Title: Cytochrome c oxidase subunit 7C, mitochondrial (COX7C) in Bos taurus

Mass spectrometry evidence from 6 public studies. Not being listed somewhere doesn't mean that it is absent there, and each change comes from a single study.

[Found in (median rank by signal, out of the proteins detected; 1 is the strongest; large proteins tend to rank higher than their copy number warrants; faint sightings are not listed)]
myoblasts [rank 440 of 4800 (1 study)]
sperm [rank 1100 of 2500 (1 study)]
endometrial epithelial cells [rank 1100 of 1700 (1 study)]
kidney [rank 3100 of 5200 (1 study)]

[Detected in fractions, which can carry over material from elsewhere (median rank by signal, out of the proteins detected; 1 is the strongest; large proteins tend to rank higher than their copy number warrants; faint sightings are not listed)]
heart, mitochondria [rank 150 of 3500 (1 study)]
rod outer segments, membranes [rank 230 of 2900 (1 study)]

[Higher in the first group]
conventional differentiation medium vs undifferentiated myoblasts in myoblast medium — primary bovine myoblast lines derived from skeletal muscle and expanded in culture — 1.8× (n=2)